# slmA (Nucleoid occlusion factor SlmA), Vibrio cholerae

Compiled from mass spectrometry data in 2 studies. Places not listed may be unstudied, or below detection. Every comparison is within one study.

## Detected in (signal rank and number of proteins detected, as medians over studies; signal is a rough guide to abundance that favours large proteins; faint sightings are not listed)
- cultured cells — rank 1200 of 2200 (1 study)

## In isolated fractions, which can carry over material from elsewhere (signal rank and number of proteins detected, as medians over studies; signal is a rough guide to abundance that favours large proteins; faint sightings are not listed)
- cultured cells, membranes — rank 430 of 1700 (1 study)

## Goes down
- luxO and hapR double knockout vs luxO knockout [Vibrio cholerae cells]: 1.4× (n=4)